## Alpha-1,3/1,6-mannosyltransferase ALG2 (Alg2), Rattus norvegicus

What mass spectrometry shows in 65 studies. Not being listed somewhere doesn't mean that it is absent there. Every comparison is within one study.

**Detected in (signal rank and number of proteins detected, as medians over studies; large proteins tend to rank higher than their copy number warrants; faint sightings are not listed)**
cortical neurons — rank 430 of 3300 (2 studies, 400 to 460)
cultured neuronal cells — rank 640 of 6300 (1 study)
spinal cord — rank 670 of 6700 (2 studies, 560 to 770)
neurointermediate lobe of pituitary — rank 780 of 7400 (2 studies, 720 to 840)
INS-1E cells — rank 830 of 6300 (2 studies, 520 to 1100)
nucleus accumbens — rank 1000 of 5900 (2 studies, 950 to 1000)
PC12 cells — rank 830 of 3600 (1 study)
medial amygdala — rank 930 of 4500 (1 study)
hippocampus — rank 910 of 4200 (10 studies, middle half 820 to 1000)
neocortex — rank 880 of 3300 (1 study)
spinal dorsal horn — rank 650 of 1700 (1 study)
trigeminal ganglion — rank 1200 of 4800 (1 study)
medial prefrontal cortex — rank 1200 of 4500 (1 study)
ovary — rank 880 of 2400 (1 study)
frontal cortex — rank 1400 of 5800 (2 studies, 700 to 2100)
INS-1 cells — rank 1300 of 5000 (1 study)
Sertoli cells — rank 1300 of 4400 (1 study)
cerebellum molecular layer — rank 1500 of 5100 (1 study)
oligodendrocyte precursor cells — rank 1300 of 3400 (1 study)
brain — rank 1200 of 3300 (5 studies, 620 to 1400)
cerebellar white matter — rank 1500 of 4900 (1 study)
prostate — rank 1400 of 3900 (1 study)
kidney tubules — rank 1700 of 5900 (1 study)
cochlea — rank 1100 of 2000 (1 study)
testis — rank 1600 of 4400 (2 studies, 1400 to 1700)
glomerulus — rank 1900 of 6200 (1 study)
RCS cells — rank 1400 of 3400 (1 study)
cardiomyocyte-neuron co-culture — rank 1300 of 2500 (1 study)
cerebral cortex — rank 1700 of 3900 (1 study)
R28 cells — rank 1900 of 4200 (1 study)
bone marrow mesenchymal stromal cells — rank 2500 of 7300 (1 study)
lung — rank 2600 of 7600 (2 studies, 2200 to 2900)
spermatids — rank 2100 of 4200 (1 study)
cardiac fibroblasts — rank 1700 of 2800 (1 study)
astrocytes — rank 2100 of 3700 (1 study)
spermatocytes — rank 2300 of 4300 (1 study)
thymus — rank 2300 of 3800 (1 study)
left atrium — rank 3100 of 5600 (1 study)
kidney — rank 3400 of 6500 (2 studies, 3200 to 3600)
primitive heart tube — rank 3600 of 7100 (1 study)
right atrium — rank 3300 of 5700 (1 study)
cardiomyocytes — rank 2800 of 4200 (2 studies, 2100 to 3600)
NR8383 cells — rank 3400 of 6000 (1 study)
atrial cardiomyocytes — rank 2900 of 4400 (1 study)
heart primordium — rank 3900 of 7200 (1 study)
right ventricle — rank 3400 of 5300 (1 study)
liver — rank 3200 of 4600 (3 studies, 2600 to 3600)
left ventricle — rank 3500 of 5400 (1 study)
heart — rank 4000 of 6400 (3 studies, 2900 to 4300)

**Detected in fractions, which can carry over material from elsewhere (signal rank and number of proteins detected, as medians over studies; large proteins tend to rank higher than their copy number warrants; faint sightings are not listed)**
INS-1E cells, membranes — rank 190 of 9300 (1 study)
brain, synaptic vesicles — rank 300 of 3200 (1 study)
frontal cortex, synaptosomes — rank 480 of 6700 (1 study)
hippocampus, synaptosomes — rank 460 of 2100 (1 study)
INS-1E cells, nucleus — rank 1300 of 9300 (1 study)
hippocampus, synaptoneurosomes — rank 870 of 3800 (1 study)
liver, microsomes — rank 1600 of 5400 (1 study)

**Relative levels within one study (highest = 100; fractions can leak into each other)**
testis 100, skeletal muscle 40, lung 33, kidney 28
fractions of INS-1E cells: membranes 100, whole 32, nucleus 14, cytoplasm 2

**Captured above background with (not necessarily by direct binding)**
anti-HA pull-downs from rat INS-1E cells | Tent5a wild-type pull-down vs uninduced control pull-down | quantified only in Tent5a WT (n=4)
anti-HA pull-downs from rat INS-1E cells | catalytically inactive Tent5a M1 pull-down vs uninduced control pull-down | quantified only in Tent5a M1 (n=4)

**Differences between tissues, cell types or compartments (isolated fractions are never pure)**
Rattus norvegicus brain | synaptic vesicle fraction vs synaptosome fraction | 3.8× higher (n=3)
Rattus norvegicus | brain vs liver | quantified only in brain (n=3)
Rattus norvegicus INS-1E cells | cytoplasm vs total lysate | 22× lower (n=3)
Rattus norvegicus INS-1E cells | membrane fraction vs total lysate | 2.6× higher (n=3)
Rattus norvegicus INS-1E cells | nucleus vs total lysate | 2.2× lower (n=3)
Rattus norvegicus | testis vs kidney | 3.6× higher (n=4)